Title: Trypanosoma cruzi glutamine--tRNA ligase (Tc00.1047053508277.160)

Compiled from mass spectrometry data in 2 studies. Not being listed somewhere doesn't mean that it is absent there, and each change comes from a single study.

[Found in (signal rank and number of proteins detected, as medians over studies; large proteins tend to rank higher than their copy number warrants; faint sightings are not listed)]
• epimastigotes: #420 of 7500 (1 study)
• amastigotes: #680 of 4700 (1 study)
• trypomastigotes: #650 of 3400 (1 study)
• cultured cells: #860 of 1900 (1 study)
• cultured cells: #1000 of 1900 (1 study)